NMT1 (Glycylpeptide N-tetradecanoyltransferase), Equus caballus

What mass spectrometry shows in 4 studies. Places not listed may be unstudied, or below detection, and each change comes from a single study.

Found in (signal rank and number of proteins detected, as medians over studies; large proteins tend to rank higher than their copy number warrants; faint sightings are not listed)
* myofibroblasts  no. 1300 of 3200 (1 study)
* right atrium  no. 2000 of 4800 (1 study)
* endometrium  no. 1300 of 2000 (1 study)
* right ventricle  no. 1900 of 4600 (1 study)
* left atrium  no. 1900 of 4500 (1 study)
* left ventricle  no. 1900 of 4500 (1 study)
* deep digital flexor tendon  no. 2100 of 3900 (1 study)
* superficial digital flexor tendon  no. 2300 of 4600 (1 study)
* common digital extensor tendon  no. 2200 of 3800 (1 study)